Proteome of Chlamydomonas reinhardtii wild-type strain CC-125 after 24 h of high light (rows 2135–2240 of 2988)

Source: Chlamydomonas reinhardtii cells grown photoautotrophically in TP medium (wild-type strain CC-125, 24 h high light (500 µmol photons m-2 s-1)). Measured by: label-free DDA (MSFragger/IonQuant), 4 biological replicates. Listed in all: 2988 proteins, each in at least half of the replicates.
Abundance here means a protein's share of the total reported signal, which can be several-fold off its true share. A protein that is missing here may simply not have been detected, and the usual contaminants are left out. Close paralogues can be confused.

| rank | symbol | protein name | abundance (ppm) | detected in |
| --- | --- | --- | --- | --- |
| 2135 | CHLRE_12g542100v5 | (1 of 2) 3.4.21.26 - Prolyl oligopeptidase / Prolyl endopeptidase | 29 | 4/4 |
| 2136 | CHLRE_11g467556v5 | unknown protein// | 29 | 4/4 |
| 2137 | CHLRE_09g394399v5 | (1 of 1) K14767 - U3 small nucleolar RNA-associated protein 3 (UTP3, SAS10) | 29 | 4/4 |
| 2138 | GOX3 | Glyoxal oxidase 3___(1 of 20) PTHR32208:SF21 - F10A5.18 | 29 | 4/4 |
| 2139 | CHLRE_07g324000v5 | (1 of 1) PTHR21286 - NUCLEAR PORE COMPLEX PROTEIN NUP160 | 29 | 4/4 |
| 2140 | CHLRE_08g358548v5 | unknown protein// | 29 | 2/4 |
| 2141 | CGL77 | Conserved in the Green Lineage___(1 of 2) 2.1.2.10 - Aminomethyltransferase / Tetrahydrofolate aminomethyltransferase | 29 | 4/4 |
| 2142 | CHLRE_08g368700v5 | SET domain-containing protein | 29 | 4/4 |
| 2143 | RFD1 | Riboflavin metabolism-associated deaminase___(1 of 2) 3.5.4.26 - Diaminohydroxyphosphoribosylaminopyrimidine deaminase | 28 | 4/4 |
| 2144 | CHLRE_12g533050v5 | (1 of 1) K14538 - nuclear GTP-binding protein (NUG1, GNL3) | 28 | 4/4 |
| 2145 | IFT88 | Intraflagellar Transport Protein 88___(1 of 1) K16474 - intraflagellar transport protein 88 (IFT88) | 28 | 4/4 |
| 2146 | KAP1 | Kinesin II Associated Protein 1___(1 of 1) PTHR15605 - KINESIN-ASSOCIATED PROTEINS | 28 | 4/4 |
| 2147 | CHLRE_01g044650v5 | (1 of 1) PF00168//PF17047 - C2 domain (C2) // Synaptotagmin-like mitochondrial-lipid-binding domain (SMP_LBD) | 28 | 4/4 |
| 2148 | ERM1 | ERD4-related membrane protein___(1 of 12) PTHR13018//PTHR13018:SF5 - PROBABLE MEMBRANE PROTEIN DUF221-RELATED // PHOSPHATE METABOLISM PROTEIN 7 | 28 | 4/4 |
| 2149 | VTE4 | Tocopherol O-methyltransferase/gamma-tocopherol methyltransferase___(1 of 1) 2.1.1.95 - Tocopherol O-methyltransferase | 28 | 3/4 |
| 2150 | CHLRE_09g397512v5 | (1 of 1) K09562 - hsp70-interacting protein (HSPBP1) | 28 | 4/4 |
| 2151 | CASC3 | Exon Junction Complex component___(1 of 1) PF09405 - CASC3/Barentsz eIF4AIII binding (Btz) | 28 | 4/4 |
| 2152 | SEC24B | COP-II coat subunit___(1 of 1) PTHR13803//PTHR13803:SF4 - SEC24-RELATED PROTEIN // SEC24 | 28 | 4/4 |
| 2153 | CHLRE_06g278142v5 | (1 of 1) K14441 - ribosomal protein S12 methylthiotransferase | 28 | 4/4 |
| 2154 | CHLRE_02g095500v5 | unknown protein// | 28 | 4/4 |
| 2155 | CHLRE_02g095101v5 | (1 of 1) PTHR24012//PTHR24012:SF459 - FAMILY NOT NAMED // RNA-BINDING PROTEIN 4F | 28 | 3/4 |
| 2156 | CHLRE_10g450550v5 | Pheophorbide a oxygenase-related protein___(1 of 8) 1.14.12.20 - Pheophorbide a oxygenase / Pheide a oxygenase | 28 | 3/4 |
| 2157 | FAP115 | Flagellar Associated Protein 115 | 28 | 4/4 |
| 2158 | FAP208 | Ankyrin Repeat Flagellar Associated Protein 208___(1 of 1) K13118 - protein DGCR14 (DGCR14) | 28 | 4/4 |
| 2159 | CPX2 | Coproporphyrinogen III oxidase___(1 of 1) PTHR10755//PTHR10755:SF3 - COPROPORPHYRINOGEN III OXIDASE, MITOCHONDRIAL // SUBFAMILY NOT NAMED | 28 | 3/4 |
| 2160 | CHLRE_02g075650v5 | (1 of 1) K12872 - pre-mRNA-splicing factor RBM22/SLT11 (RBM22, SLT11) | 28 | 3/4 |
| 2161 | PDK1 | Putative pyruvate dehydrogenase kinase___(1 of 1) 2.7.11.4 | 28 | 4/4 |
| 2162 | CGL143 | Uncharacterized protein | 28 | 3/4 |
| 2163 | CHLRE_12g543100v5 | (1 of 1) K03256 - tRNA (adenine-N(1)-)-methyltransferase non-catalytic subunit (TRM6, GCD10) | 28 | 4/4 |
| 2164 | NFO1 | NADH:flavin oxidoreductase/NADH oxidase___(1 of 1) 1.6.99.1 - NADPH dehydrogenase / NADPH diaphorase | 28 | 4/4 |
| 2165 | CHLRE_09g407650v5 | unknown protein// | 27 | 3/4 |
| 2166 | ERJ1 | DnaJ-like protein, ER-targeted___(1 of 1) K09517 - DnaJ homolog subfamily B member 11 (DNAJB11) | 27 | 4/4 |
| 2167 | PCC1 | putative copper chaperone___(1 of 5) 3.6.3.54 - Cu(+) exporting ATPase | 27 | 4/4 |
| 2168 | XRN1 | 5' to 3' exoribonuclease___(1 of 1) K12618 - 5'-3' exoribonuclease 1 (XRN1, SEP1, KEM1) | 27 | 4/4 |
| 2169 | CHLRE_05g230600v5 | (1 of 1) PTHR22870//PTHR22870:SF193 - REGULATOR OF CHROMOSOME CONDENSATION // SUBFAMILY NOT NAMED | 27 | 3/4 |
| 2170 | PSY1 | Phytoene synthase___(1 of 1) K02291 - phytoene synthase (crtB) | 27 | 4/4 |
| 2171 | SYP3 | ER-Golgi Qa-SNARE protein, Syntaxin5/Syx5/Sed5/Syp3-family (Qa.II)___(1 of 1) K08490 - syntaxin 5 (STX5) | 27 | 3/4 |
| 2172 | TRX22 | Putative thioredoxin-like protein___(1 of 1) PTHR15853 - THIOREDOXIN-RELATED | 27 | 2/4 |
| 2173 | SEC1 | Vesicle trafficking protein Sec1___(1 of 1) K15292 - syntaxin-binding protein 1 (STXBP1, MUNC18-1) | 27 | 3/4 |
| 2174 | CHLRE_08g384150v5 | unknown protein// | 27 | 3/4 |
| 2175 | ARSA2 | ATPase ARSA2 | 27 | 4/4 |
| 2176 | CHLRE_03g158950v5 | (1 of 1) K12833 - pre-mRNA branch site protein p14 (SF3B14) | 27 | 4/4 |
| 2177 | AP1M1 | Mu1-Adaptin___(1 of 1) K12393 - AP-1 complex subunit mu (AP1M) | 27 | 3/4 |
| 2178 | CHLRE_03g162150v5 | unknown protein// | 27 | 4/4 |
| 2179 | CHLRE_08g358563v5 | (1 of 1) PTHR18934//PTHR18934:SF120 - ATP-DEPENDENT RNA HELICASE // SUBFAMILY NOT NAMED | 27 | 2/4 |
| 2180 | SNF1 | SNF1-related kinase___(1 of 1) PTHR24343//PTHR24343:SF183 - SERINE/THREONINE KINASE // SUBFAMILY NOT NAMED | 27 | 4/4 |
| 2181 | CHLRE_14g615800v5 | (1 of 4) PTHR31563:SF1 - ION CHANNEL POLLUX-RELATED | 27 | 4/4 |
| 2182 | KDG5 | Diacylglycerol kinase___(1 of 3) PTHR12358 - SPHINGOSINE KINASE | 27 | 3/4 |
| 2183 | CHLRE_19g750147v5 | unknown protein// | 27 | 4/4 |
| 2184 | CHLRE_01g045902v5 | (1 of 1) PTHR23264//PTHR23264:SF29 - NUCLEOTIDE-BINDING PROTEIN NBP35 YEAST -RELATED // PROTEIN HIGH CHLOROPHYLL FLUORESCENCE 101 | 27 | 4/4 |
| 2185 | CHLRE_16g673700v5 | (1 of 1) K14799 - pre-rRNA-processing protein TSR1 (TSR1) | 27 | 4/4 |
| 2186 | PBG1 | 20S proteasome beta subunit, type 4___(1 of 1) K02736 - 20S proteasome subunit beta 7 (PSMB4) | 27 | 2/4 |
| 2187 | CHLRE_04g218500v5 | (1 of 1) PTHR11732//PTHR11732:SF34 - ALDO/KETO REDUCTASE // 1,5-ANHYDRO-D-FRUCTOSE REDUCTASE | 27 | 4/4 |
| 2188 | CHLRE_16g677205v5 | (1 of 4) PF00207 - Alpha-2-macroglobulin family (A2M) | 27 | 4/4 |
| 2189 | CHLREDRAFT_174358 | 1-acyl-sn-glycerol-3-phosphate acyltransferase CHLREDRAFT_174358 | 27 | 4/4 |
| 2190 | CHLRE_07g344900v5 | unknown protein// | 27 | 4/4 |
| 2191 | IFT56 | Intraflagellar Transport Protein 56___(1 of 1) PTHR14781//PTHR14781:SF0 - UNCHARACTERIZED // TETRATRICOPEPTIDE REPEAT PROTEIN 26 | 27 | 4/4 |
| 2192 | CHLRE_16g664350v5 | (1 of 1) PTHR10992//PTHR10992:SF752 - ALPHA/BETA HYDROLASE FOLD-CONTAINING PROTEIN // ALPHA/BETA-HYDROLASE-LIKE PROTEIN | 27 | 4/4 |
| 2193 | SRP72 | Subunit of the Signal Recognition Particle___(1 of 1) K03108 - signal recognition particle subunit SRP72 (SRP72) | 27 | 4/4 |
| 2194 | KIN10-2 | Kinesin motor protein___(1 of 2) PTHR24115//PTHR24115:SF136 - FAMILY NOT NAMED // KLP31E, ISOFORM A | 27 | 4/4 |
| 2195 | FAP254 | Ankyrin Repeat Flagellar Associated Protein 254___(1 of 34) PTHR24198 - ANKYRIN REPEAT AND PROTEIN KINASE DOMAIN-CONTAINING PROTEIN | 27 | 3/4 |
| 2196 | CHLRE_01g016150v5 | (1 of 1) PTHR16222//PTHR16222:SF15 - ADP-RIBOSYLGLYCOHYDROLASE // SUBFAMILY NOT NAMED | 27 | 4/4 |
| 2197 | UMM7 | UbiE/COQ5 methyltransferase family protein___(1 of 1) PTHR23150//PTHR23150:SF24 - SULFATASE MODIFYING FACTOR 1, 2 // SUBFAMILY NOT NAMED | 26 | 3/4 |
| 2198 | RDP4 | Putative rhodanese domain phosphatase___(1 of 25) PF00581 - Rhodanese-like domain (Rhodanese) | 26 | 3/4 |
| 2199 | CHLRE_14g621000v5 | Pre-mRNA splicing factor___(1 of 1) K12869 - crooked neck (CRN, CRNKL1, CLF1, SYF3) | 26 | 4/4 |
| 2200 | CGLD8 | Conserved protein, arabidopsis homolog is related to arabidopsis cyclin delta-3 | 26 | 3/4 |
| 2201 | CHLRE_11g468356v5 | (1 of 1) K09291 - nucleoprotein TPR (TPR, MLP1, MLP2) | 26 | 4/4 |
| 2202 | CHLRE_03g158500v5 | (1 of 1) PTHR10566//PTHR10566:SF85 - CHAPERONE-ACTIVITY OF BC1 COMPLEX CABC1 -RELATED // SUBFAMILY NOT NAMED | 26 | 4/4 |
| 2203 | CLPB4 |  | 26 | 4/4 |
| 2204 | SNE16 | NAD dependent epimerase/dehydratase___(1 of 1) PTHR10366//PTHR10366:SF267 - NAD DEPENDENT EPIMERASE/DEHYDRATASE // PROTEIN F13D11.4 | 26 | 4/4 |
| 2205 | CHLRE_05g241655v5 | unknown protein// | 26 | 3/4 |
| 2206 | SHD1 | SH2-domain protein | 26 | 4/4 |
| 2207 | CHLRE_14g613350v5 | (1 of 1) K14016 - ubiquitin fusion degradation protein 1 (UFD1) | 26 | 4/4 |
| 2208 | CHLRE_06g288350v5 | unknown protein// | 26 | 4/4 |
| 2209 | CHLRE_15g641250v5 | Calcineurin-like phosphoesterase family protein___(1 of 1) PTHR23056//PTHR23056:SF48 - CALCINEURIN B // SUBFAMILY NOT NAMED | 26 | 3/4 |
| 2210 | CHLRE_01g033300v5 | (1 of 1) PF13668 - Ferritin-like domain (Ferritin_2) | 26 | 3/4 |
| 2211 | UBC21 | E2 Ubiquitin conjugating enzyme___(1 of 1) PF00179//PF10408 - Ubiquitin-conjugating enzyme (UQ_con) // Ubiquitin elongating factor core (Ufd2P_core) | 26 | 4/4 |
| 2212 | CHLRE_09g391838v5 | (1 of 31) 3.1.1.3 - Triacylglycerol lipase / Triglyceride lipase | 26 | 3/4 |
| 2213 | CHLRE_03g191900v5 | (1 of 1) K11840 - ubiquitin carboxyl-terminal hydrolase 9/24 | 26 | 4/4 |
| 2214 | CHLRE_13g588700v5 | unknown protein// | 26 | 4/4 |
| 2215 | CHLRE_07g320900v5 | (1 of 1) PTHR20883//PTHR20883:SF5 - PHYTANOYL-COA DIOXYGENASE DOMAIN CONTAINING 1 // SUBFAMILY NOT NAMED | 25 | 3/4 |
| 2216 | AP4M4 | Mu4-Adaptin___(1 of 1) K12402 - AP-4 complex subunit mu-1 (AP4M1) | 25 | 3/4 |
| 2217 | CHLRE_12g556750v5 | Short-chain dehydrogenase/reductase___(1 of 3) 1.1.1.330 - Very-long-chain 3-oxoacyl-CoA reductase / Very-long-chain beta-ketoacyl-CoA reductase | 25 | 3/4 |
| 2218 | CHLRE_16g672397v5 | (1 of 1) KOG0697 - Protein phosphatase 1B (formerly 2C) | 25 | 3/4 |
| 2219 | ISU1 | Iron-sulfur cluster assembly scaffold protein___(1 of 1) PTHR10093 - IRON-SULFUR CLUSTER ASSEMBLY ENZYME NIFU HOMOLOG | 25 | 3/4 |
| 2220 | CHLRE_09g404650v5 | (1 of 1) PTHR15954:SF4 - VACUOLAR PROTEIN SORTING-ASSOCIATED PROTEIN 51 HOMOLOG | 25 | 4/4 |
| 2221 | CHLRE_13g586200v5 | Uncharacterized protein | 25 | 3/4 |
| 2222 | CHLRE_01g034050v5 | (1 of 1) PTHR11751//PTHR11751:SF428 - SUBGROUP I AMINOTRANSFERASE RELATED // PROTEIN NKAT-1-RELATED | 25 | 3/4 |
| 2223 | SNF7 | Subunit of the ESCRT-III complex, SNF homolog___(1 of 1) K12194 - charged multivesicular body protein 4 (CHMP4, SNF7, VPS32) | 25 | 2/4 |
| 2224 | CHLRE_16g674964v5 | Pirin-like protein | 25 | 3/4 |
| 2225 | CHLRE_01g045640v5 | (1 of 1) PTHR10584//PTHR10584:SF190 - SUGAR KINASE // RIBOKINASE-RELATED | 25 | 3/4 |
| 2226 | TOR1 | Target of rapamycin___(1 of 1) K07203 - FKBP12-rapamycin complex-associated protein (FRAP) | 25 | 3/4 |
| 2227 | CHLRE_02g076300v5 | Uroporphyrinogen decarboxylase | 25 | 4/4 |
| 2228 | CHLRE_06g265100v5 | (1 of 2) PTHR19211//PTHR19211:SF45 - ATP-BINDING TRANSPORT PROTEIN-RELATED // ATP-BINDING CASSETTE SUB-FAMILY F MEMBER 3 | 25 | 4/4 |
| 2229 | OASTL1 | O-acetylserine (Thiol)-lyase/cysteine synthase___(1 of 3) 2.5.1.47 - Cysteine synthase / OAS sulfhydrylase | 25 | 4/4 |
| 2230 | CHLRE_07g357900v5 | (1 of 1) K08054 - calnexin (CANX) | 25 | 4/4 |
| 2231 | CHLRE_17g727100v5 | (1 of 2) PF14237 - Domain of unknown function (DUF4339) (DUF4339) | 25 | 3/4 |
| 2232 | PHC59 | Pherophorin-chlamydomonas homolog 59___(1 of 70) PF12499 - Pherophorin (DUF3707) | 25 | 4/4 |
| 2233 | CHLRE_01g012350v5 | (1 of 1) K02331 - DNA polymerase phi | 25 | 3/4 |
| 2234 | DLX1 | Dynein 16 kDa light chain, flagellar outer arm | 25 | 3/4 |
| 2235 | CHLRE_03g211745v5 | (1 of 1) K00666 - fatty-acyl-CoA synthase | 25 | 3/4 |
| 2236 | TOB55 | subunit of 55 kDa of the the TOB complex___(1 of 2) K07277 - outer membrane protein insertion porin family (SAM50, TOB55, bamA) | 25 | 3/4 |
| 2237 | CGL81 | Conserved in the Green Lineage___(1 of 3) PF09366 - Protein of unknown function (DUF1997) (DUF1997) | 25 | 3/4 |
| 2238 | IFT57 | Intraflagellar transport protein 57 | 25 | 2/4 |
| 2239 | PRMT1 | Protein arginine N-methyltransferase 1 | 25 | 4/4 |
| 2240 | CHLRE_08g383650v5 | (1 of 1) K14304 - nuclear pore complex protein Nup85 (NUP85) | 25 | 4/4 |